**SPBC1604.06c (Uncharacterized protein C1604.06c), Schizosaccharomyces pombe**

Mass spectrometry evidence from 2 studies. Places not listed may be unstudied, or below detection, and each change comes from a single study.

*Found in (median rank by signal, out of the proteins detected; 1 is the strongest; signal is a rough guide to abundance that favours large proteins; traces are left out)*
* cultured cells — #2200 of 3600 (1 study)

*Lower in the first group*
* phosphate-free medium for 4 h vs before starvation, in Schizosaccharomyces pombe whole-cell lysates: 1.4-fold
* phosphate-free medium for 8 h vs before starvation, in Schizosaccharomyces pombe whole-cell lysates: 1.6-fold
* phosphate-free medium for 12 h vs before starvation, in Schizosaccharomyces pombe whole-cell lysates: 1.7-fold
* phosphate-free medium for 24 h vs before starvation, in Schizosaccharomyces pombe whole-cell lysates: 1.6-fold